**Protein content of wild-type Mycobacterium smegmatis mc²155 grown at 37 °C (rows 1–280 of 3922)**

Wild-type cultures of the fast-growing soil mycobacterium Mycobacterium smegmatis mc²155 were grown in 7H9 broth at 37 °C, then lysed by bead beating for whole-cell proteomics. They are the unstressed wild-type reference in a study of the bacterial proteasome activator Bpa. Bpa is a ring-shaped activator that opens the proteasome core without using ATP.

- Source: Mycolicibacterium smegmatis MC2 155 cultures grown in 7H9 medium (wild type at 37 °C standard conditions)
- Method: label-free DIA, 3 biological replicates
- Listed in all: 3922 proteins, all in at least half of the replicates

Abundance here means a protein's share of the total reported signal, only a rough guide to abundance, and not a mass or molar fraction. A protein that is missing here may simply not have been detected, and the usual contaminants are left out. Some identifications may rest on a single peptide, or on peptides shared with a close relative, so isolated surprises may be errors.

1. Glycerol kinase (glpK) [3.1%]
2. Chaperonin GroEL 2 (groEL2) [1.9%]
3. Co-chaperonin GroES (groES) [1.8%]
4. Meromycolate extension acyl carrier protein (acpM) [1.8%]
5. Elongation factor Tu (tuf) [1.4%]
6. 50S ribosomal protein L7/L12 (rplL) [1%]
7. Alcohol dehydrogenase, iron-containing (MSMEG_6242) [0.99%]
8. Peptidyl-prolyl cis-trans isomerase (MSMEG_0024) [0.91%]
9. Uncharacterized protein MSMEG_5790/MSMEI_5637 (MSMEG_5790) [0.88%]
10. Integration host factor (mIHF) [0.79%]
11. Glyceraldehyde-3-phosphate dehydrogenase (gapA) [0.69%]
12. Putative thiosulfate sulfurtransferase (MSMEG_5789) [0.68%]
13. Large ribosomal subunit protein uL10 (rplJ) [0.67%]
14. DNA-binding protein HupB (hup) [0.66%]
15. 50S ribosomal protein L18 (A0QSG5) [0.66%]
16. Small ribosomal subunit protein uS4 (rpsD) [0.65%]
17. Small ribosomal subunit protein bS6 (rpsF) [0.62%]
18. Elongation factor Ts (tsf) [0.62%]
19. Small ribosomal subunit protein uS9 (rpsI) [0.57%]
20. Superoxide dismutase [Mn] (sodA) [0.55%]
21. Succinate--CoA ligase (sucD) [0.54%]
22. Small ribosomal subunit protein bS1 (rpsA) [0.53%]
23. Alkyl hydroperoxide reductase C (MSMEG_4891) [0.51%]
24. Small ribosomal subunit protein uS13 (rpsM) [0.49%]
25. Adenosylhomocysteinase (ahcY) [0.46%]
26. Small ribosomal subunit protein uS3 (rpsC) [0.46%]
27. Small ribosomal subunit protein bS18B (rpsR2) [0.46%]
28. Acetyl-/propionyl-coenzyme A carboxylase alpha chain (MSMEG_1807) [0.46%]
29. Probable cold shock protein A (cspA) [0.45%]
30. Chaperone protein DnaK (dnaK) [0.44%]
31. Small ribosomal subunit protein uS10 (rpsJ) [0.44%]
32. Large ribosomal subunit protein uL2 (rplB) [0.44%]
33. Glutamine synthetase (glnA) [0.43%]
34. Small ribosomal subunit protein bS16 (rpsP) [0.43%]
35. Thiol peroxidase (tpx) [0.42%]
36. Enolase (eno) [0.42%]
37. Large ribosomal subunit protein uL24 (rplX) [0.41%]
38. Large ribosomal subunit protein uL23 (rplW) [0.39%]
39. Glycerol-3-phosphate dehydrogenase (MSMEG_6761) [0.38%]
40. DNA-directed RNA polymerase subunit alpha (rpoA) [0.37%]
41. Large ribosomal subunit protein bL27 (rpmA) [0.37%]
42. Succinate--CoA ligase [ADP-forming] subunit beta (sucC) [0.37%]
43. Universal stress protein family protein, putative (MSMEG_3811) [0.36%]
44. Large ribosomal subunit protein uL1 (rplA) [0.36%]
45. Electron transfer flavoprotein, alpha subunit (etfA) [0.35%]
46. Large ribosomal subunit protein uL6 (rplF) [0.35%]
47. Small ribosomal subunit protein uS2 (rpsB) [0.34%]
48. Small ribosomal subunit protein uS17 (rpsQ) [0.32%]
49. Alcohol dehydrogenase (MSMEG_2079) [0.32%]
50. Electron transfer flavoprotein, beta subunit (etfB) [0.31%]
51. Chaperonin GroEL 1 (groEL1) [0.29%]
52. Uncharacterized protein MSMEG_6518/MSMEI_6344 (MSMEG_6518) [0.29%]
53. Small ribosomal subunit protein uS7 (rpsG) [0.29%]
54. Large ribosomal subunit protein uL29 (rpmC) [0.28%]
55. Ribonucleoside-diphosphate reductase subunit beta (MSMEG_1033) [0.28%]
56. Inositol-3-phosphate synthase (ino1) [0.28%]
57. Trigger factor (tig) [0.28%]
58. S-adenosylmethionine synthase (metK) [0.27%]
59. 50S ribosomal protein L25 (A0R3D2) [0.27%]
60. Citrate synthase (gltA) [0.27%]
61. Fructose-bisphosphate aldolase class-I (MSMEG_3507) [0.27%]
62. HesB/YadR/YfhF family protein (MSMEG_4272) [0.27%]
63. Large ribosomal subunit protein uL4 (rplD) [0.27%]
64. DNA-directed RNA polymerase subunit beta (rpoB) [0.26%]
65. Transcription termination factor Rho (rho) [0.26%]
66. Large ribosomal subunit protein bL9 (rplI) [0.26%]
67. Adenylate kinase (adk) [0.26%]
68. Large ribosomal subunit protein uL3 (rplC) [0.26%]
69. Large ribosomal subunit protein uL22 (rplV) [0.25%]
70. Ferredoxin (MSMEG_5122) [0.25%]
71. ATP-binding protein (MSMEG_1934) [0.25%]
72. Large ribosomal subunit protein uL13 (rplM) [0.25%]
73. Fatty acid synthase (MSMEG_4757) [0.25%]
74. F420-dependent glucose-6-phosphate dehydrogenase (fgd) [0.24%]
75. Dihydrolipoamide acetyltransferase component of pyruvate dehydrogenase complex (sucB) [0.24%]
76. Methoxy mycolic acid synthase 1 (MSMEG_0913) [0.24%]
77. Single-stranded DNA-binding protein (ssb) [0.24%]
78. Ketol-acid reductoisomerase (NADP(+)) (ilvC) [0.24%]
79. Isocitrate dehydrogenase, NADP-dependent (MSMEG_1654) [0.23%]
80. Transketolase (tkt) [0.23%]
81. Methylmalonate-semialdehyde dehydrogenase (mmsA) [0.23%]
82. Dihydrolipoyl dehydrogenase (lpdA) [0.23%]
83. Nucleoside diphosphate kinase (ndk) [0.22%]
84. 50S ribosomal protein L15 (A0QSG8) [0.22%]
85. Small ribosomal subunit protein uS5 (rpsE) [0.22%]
86. Transaldolase (tal) [0.22%]
87. Long-chain-fatty-acid--AMP ligase FadD32 (fadD32) [0.21%]
88. Aconitate hydratase A (acnA) [0.21%]
89. ATP synthase subunit beta (atpD) [0.21%]
90. Large ribosomal subunit protein uL16 (rplP) [0.21%]
91. Small ribosomal subunit protein uS19 (rpsS) [0.21%]
92. Polyribonucleotide nucleotidyltransferase (pnp) [0.21%]
93. D-3-phosphoglycerate dehydrogenase (serA) [0.21%]
94. Small ribosomal subunit protein uS8 (rpsH) [0.21%]
95. Small ribosomal subunit protein uS15 (rpsO) [0.2%]
96. Large ribosomal subunit protein bL20 (rplT) [0.2%]
97. Transcription elongation factor GreA (greA) [0.2%]
98. Monooxygenase (MSMEG_0702) [0.19%]
99. Pyruvate kinase (pyk) [0.19%]
100. DNA-directed RNA polymerase subunit beta' (rpoC) [0.19%]
101. Acetyl-coenzyme A synthetase (acsA) [0.19%]
102. Inorganic pyrophosphatase (ppa) [0.19%]
103. Cell wall synthesis protein Wag31 (wag31) [0.19%]
104. Large ribosomal subunit protein bL19 (rplS) [0.18%]
105. Aminopeptidase N (pepN) [0.18%]
106. Fumarate hydratase class II (fumC) [0.18%]
107. DUF3117 domain-containing protein (MSMEG_5081) [0.18%]
108. Sulfate-binding protein (MSMEG_4533) [0.18%]
109. Propionyl-CoA carboxylase beta chain (MSMEG_4329) [0.18%]
110. Beta-ketoadipyl CoA thiolase (MSMEG_5273) [0.18%]
111. Probable acetyl-CoA acetyltransferase (MSMEG_4920) [0.18%]
112. Large ribosomal subunit protein uL11 (rplK) [0.17%]
113. HBHA-like protein (MSMEG_0919) [0.17%]
114. Glutaredoxin (MSMEG_1017) [0.17%]
115. Ribosome-recycling factor (frr) [0.17%]
116. Large ribosomal subunit protein uL5 (rplE) [0.17%]
117. Glyoxalase/bleomycin resistance protein/dioxygenase (MSMEG_4313) [0.17%]
118. Endoribonuclease L-PSP superfamily protein (MSMEG_1681) [0.17%]
119. Large ribosomal subunit protein uL14 (rplN) [0.16%]
120. Malate synthase G (glcB) [0.16%]
121. Probable cytosol aminopeptidase (pepA) [0.16%]
122. Transcriptional regulator, Crp/Fnr family protein (MSMEG_6189) [0.15%]
123. [NADP+] succinate-semialdehyde dehydrogenase (MSMEG_6452) [0.15%]
124. Translation initiation factor IF-1 (infA) [0.15%]
125. O-acetylhomoserine sulfhydrylase (MSMEG_1652) [0.15%]
126. Large ribosomal subunit protein bL21 (rplU) [0.15%]
127. Glycogen accumulation regulator GarA (garA) [0.15%]
128. Methyltransferase type 12, putative (MSMEG_5975) [0.15%]
129. 2,3-bisphosphoglycerate-dependent phosphoglycerate mutase (gpmA) [0.15%]
130. Taurine-pyruvate aminotransferase (MSMEG_1662) [0.15%]
131. Glycine cleavage system H protein (gcvH) [0.15%]
132. Enoyl-[acyl-carrier-protein] reductase [NADH] (inhA) [0.15%]
133. Short chain dehydrogenase (MSMEG_3619) [0.14%]
134. Small ribosomal subunit protein uS12 (rpsL) [0.14%]
135. Antigen 85-A (MSMEG_6398) [0.14%]
136. Oxidoreductase, short chain dehydrogenase/reductase family protein (MSMEG_0372) [0.14%]
137. 3-oxoacyl-[acyl-carrier-protein] synthase 1 (MSMEG_4327) [0.14%]
138. Pyruvate dehydrogenase E1 component (aceE) [0.14%]
139. Transcription termination/antitermination protein NusG (nusG) [0.14%]
140. Aspartokinase (MSMEG_6257) [0.14%]
141. 'Cold-shock' DNA-binding domain protein (MSMEG_5696) [0.14%]
142. Ferredoxin sulfite reductase (MSMEG_4527) [0.13%]
143. Propionyl-CoA carboxylase beta chain (MSMEG_1813) [0.13%]
144. R3H domain-containing protein (MSMEG_6941) [0.13%]
145. Small ribosomal subunit protein uS11 (rpsK) [0.13%]
146. Alkyl hydroperoxide reductase AhpD (ahpD) [0.13%]
147. 3-hydroxyacyl-CoA dehydrogenase (MSMEG_0216) [0.13%]
148. Aldo-keto reductase MSMEG_2408/MSMEI_2347 (MSMEG_2408) [0.13%]
149. Glucose-6-phosphate isomerase (pgi) [0.13%]
150. ATP-dependent Clp protease proteolytic subunit (clpP) [0.13%]
151. Aspartate-semialdehyde dehydrogenase (asd) [0.13%]
152. Small ribosomal subunit protein bS20 (rpsT) [0.13%]
153. Phosphoglycerate kinase (pgk) [0.13%]
154. Enoyl-CoA hydratase (MSMEG_5639) [0.13%]
155. Dihydroxy-acid dehydratase (ilvD) [0.13%]
156. Large ribosomal subunit protein bL31 (rpmE) [0.12%]
157. Isochorismatase hydrolase (MSMEG_4976) [0.12%]
158. ATP synthase subunit alpha (atpA) [0.12%]
159. MaoC family protein (MSMEG_1341) [0.12%]
160. Precorrin-4 C11-methyltransferase (cobM) [0.12%]
161. DNA ligase A (ligA) [0.12%]
162. Translation initiation factor IF-2 (infB) [0.12%]
163. ATP-dependent Clp protease ATP-binding subunit ClpC1 (clpC1) [0.12%]
164. Phosphoenolpyruvate carboxykinase [GTP] (pckG) [0.12%]
165. RNA polymerase sigma factor SigA (A0QW02) [0.12%]
166. ATPase, MoxR family protein (moxR) [0.12%]
167. Serine hydroxymethyltransferase (glyA) [0.12%]
168. Phosphomethylpyrimidine kinase (thiD) [0.12%]
169. Eptc-inducible aldehyde dehydrogenase (MSMEG_1543) [0.11%]
170. ABC-transporter protein, ATP binding component (ettA) [0.11%]
171. Methyltransferase, UbiE/COQ5 family protein (MSMEG_1049) [0.11%]
172. Glutathione peroxidase (MSMEG_5837) [0.11%]
173. Indole-3-glycerol phosphate synthase (trpC) [0.11%]
174. 3-isopropylmalate dehydratase large subunit (leuC) [0.11%]
175. Homoserine dehydrogenase (MSMEG_4957) [0.11%]
176. Nitrilase 2 (MSMEG_5373) [0.11%]
177. Multifunctional 2-oxoglutarate metabolism enzyme (kgd) [0.11%]
178. Malonyl CoA-acyl carrier protein transacylase (fabD) [0.11%]
179. Cell division protein FtsZ (ftsZ) [0.11%]
180. 3-isopropylmalate dehydratase small subunit (leuD) [0.11%]
181. Fructose-1,6-bisphosphatase (glpX) [0.11%]
182. Fasciclin domain protein (MSMEG_5196) [0.11%]
183. Triosephosphate isomerase (tpiA) [0.11%]
184. Glycerate kinase (MSMEG_2528) [0.1%]
185. Extracellular solute-binding protein, family protein 5, putative (MSMEG_0643) [0.1%]
186. Glycine--tRNA ligase (glyS) [0.1%]
187. Luciferase-like domain-containing protein (MSMEG_3620) [0.1%]
188. 3-oxoacyl-[acyl-carrier-protein] reductase MabA (mabA) [0.1%]
189. ThiS family protein (MSMEG_4906) [0.1%]
190. Anti-sigma factor antagonist (MSMEG_6127) [0.1%]
191. Phosphoribosylformylglycinamidine synthase subunit PurS (purS) [0.1%]
192. Transcriptional accessory protein (MSMEG_2839) [0.099%]
193. Carbonic anhydrase (MSMEG_4985) [0.099%]
194. Adenosine kinase (MSMEG_4270) [0.098%]
195. Proteasome subunit alpha (prcA) [0.098%]
196. Aspartyl/glutamyl-tRNA(Asn/Gln) amidotransferase subunit B (gatB) [0.098%]
197. Adenosylmethionine--8-amino-7-oxononanoate transaminase (MSMEG_2450) [0.098%]
198. Haemophore haem-binding domain-containing protein (MSMEG_0243) [0.098%]
199. Large ribosomal subunit protein bL17 (rplQ) [0.097%]
200. Phosphoserine aminotransferase (serC) [0.097%]
201. Lipid droplet-associated protein (MSMEG_5225) [0.097%]
202. Esterase (MSMEG_3059) [0.096%]
203. Polyketide synthase (MSMEG_6392) [0.096%]
204. Isocitrate lyase (aceA) [0.096%]
205. Phosphoribosylamine--glycine ligase (purD) [0.096%]
206. Alanine and proline-rich secreted protein apa (MSMEG_3618) [0.095%]
207. Linear gramicidin synthetase subunit D (mps2) [0.095%]
208. Branched-chain amino acid ABC transporter substrate-binding protein (MSMEG_3247) [0.095%]
209. DNA protection during starvation protein (dps) [0.095%]
210. Large ribosomal subunit protein bL33A (rpmG1) [0.095%]
211. dITP/XTP pyrophosphatase (rdgB) [0.094%]
212. CsbD-like domain-containing protein (MSMEG_1770) [0.094%]
213. UPF0336 protein MSMEG_1342 (MSMEG_1342) [0.093%]
214. RsbW protein (MSMEG_1803) [0.093%]
215. Proteasome subunit beta (prcB) [0.092%]
216. 3-oxoacyl-[acyl-carrier-protein] synthase 2 (MSMEG_4328) [0.092%]
217. Putative Rieske 2Fe-2S iron-sulfur protein MSMEG_6410/MSMEI_6242 (MSMEG_6410) [0.09%]
218. Taurine import ATP-binding protein TauB (MSMEG_1234) [0.09%]
219. Nitroreductase family protein (MSMEG_1635) [0.09%]
220. Ribose-phosphate pyrophosphokinase (prs) [0.09%]
221. Acetaldehyde dehydrogenase 2 (mhpF) [0.09%]
222. Proteasome-associated ATPase (mpa) [0.089%]
223. Antioxidant, AhpC/TSA family protein (MSMEG_4753) [0.088%]
224. Propionyl-CoA carboxylase beta chain (MSMEG_6391) [0.087%]
225. Inosine-5'-monophosphate dehydrogenase (guaB) [0.087%]
226. Short chain dehydrogenase (MSMEG_2026) [0.086%]
227. ESAT-6-like protein EsxA (esxA) [0.086%]
228. Putative ligase MSMEG_5435/MSMEI_5285 (MSMEG_5435) [0.085%]
229. [NADP+] succinate-semialdehyde dehydrogenase (MSMEG_5538) [0.085%]
230. RNA polymerase-binding transcription factor CarD (carD) [0.084%]
231. Luciferase-like domain-containing protein (MSMEG_5715) [0.084%]
232. Protein translocase subunit SecA 1 (secA1) [0.083%]
233. Branched-chain-amino-acid aminotransferase (ilvE) [0.083%]
234. Aminomethyltransferase (gcvT) [0.083%]
235. Dihydrolipoamide dehydrogenase (MSMEG_1735) [0.083%]
236. 50S ribosomal protein L28 (A0QV03) [0.083%]
237. Putative DNA-binding protein (MSMEG_1626) [0.082%]
238. Peptide synthetase (MSMEG_0400) [0.082%]
239. Dioxygenase (MSMEG_6224) [0.082%]
240. Fimbrial assembly protein FimA (MSMEG_1680) [0.082%]
241. Isochorismatase hydrolase (MSMEG_4396) [0.081%]
242. Ferredoxin-dependent glutamate synthase 1 (MSMEG_6459) [0.081%]
243. CTP synthase (pyrG) [0.081%]
244. 4-hydroxy-tetrahydrodipicolinate reductase (dapB) [0.081%]
245. Thiazole synthase (thiG) [0.08%]
246. Pyridoxamine 5'-phosphate oxidase family protein (MSMEG_5717) [0.08%]
247. Pyridine nucleotide-disulphide oxidoreductase (MSMEG_1416) [0.079%]
248. Rhodanese domain-containing protein (MSMEG_0768) [0.079%]
249. ATP synthase epsilon chain (atpC) [0.079%]
250. Putative non-ribosomal peptide synthase (MSMEG_0401) [0.079%]
251. Acetyl-CoA acetyltransferase (MSMEG_5721) [0.079%]
252. NADH-fmn oxidoreductase (MSMEG_0415) [0.078%]
253. Conserved domain protein (mbtH) [0.078%]
254. Metallopeptidase (MSMEG_0234) [0.078%]
255. Thioredoxin (trx) [0.078%]
256. Mycothiol-dependent maleylpyruvate isomerase metal-binding domain-containing protein (MSMEG_0441) [0.078%]
257. Geranylgeranyl reductase (MSMEG_1028) [0.077%]
258. Quinone oxidoreductase (MSMEG_3106) [0.077%]
259. Adenylosuccinate lyase (purB) [0.077%]
260. Methylmalonyl-CoA mutase large subunit (MSMEG_3159) [0.076%]
261. GMP synthase [glutamine-hydrolyzing] (guaA) [0.076%]
262. Nitrogen regulatory protein P-II (MSMEG_2426) [0.076%]
263. Pyridoxal 5'-phosphate synthase subunit PdxS (pdxS) [0.076%]
264. Oxidoreductase, aldo/keto reductase family protein (MSMEG_6746) [0.075%]
265. Luciferase-like domain-containing protein (MSMEG_1513) [0.075%]
266. Nucleotide-binding protein MSMEG_1165 (MSMEG_1165) [0.075%]
267. Anthranilate phosphoribosyltransferase (trpD) [0.074%]
268. Ribosomal RNA small subunit methyltransferase A (ksgA) [0.073%]
269. 3-hydroxybutyryl-CoA dehydrogenase (MSMEG_0912) [0.073%]
270. Putative 4-hydroxy-4-methyl-2-oxoglutarate aldolase (rraA) [0.072%]
271. GTP-binding protein TypA/BipA (typA) [0.072%]
272. Putative 3-hydroxyacyl-CoA dehydrogenase (MSMEG_5720) [0.071%]
273. Polyphosphate kinase (ppk) [0.071%]
274. Primosomal protein (MSMEG_1684) [0.071%]
275. Peptidyl-prolyl cis-trans isomerase (MSMEG_5664) [0.07%]
276. NAD-dependent malic enzyme (MSMEG_5055) [0.07%]
277. ABC-type amino acid transport system, secreted component (MSMEG_3235) [0.069%]
278. Uroporphyrinogen-III synthase (hemD) [0.069%]
279. Glutamate binding protein (MSMEG_2727) [0.069%]
280. 2,3,4,5-tetrahydropyridine-2,6-dicarboxylate N-succinyltransferase (dapD) [0.069%]

Glycerol kinase ranks first, in line with glycerol as the main carbon source in 7H9 broth. Near it are the chaperonin GroEL2 and its partner GroES, the meromycolate acyl carrier protein AcpM used to build mycolic acids, elongation factor Tu and many ribosomal proteins, as expected for actively growing cells.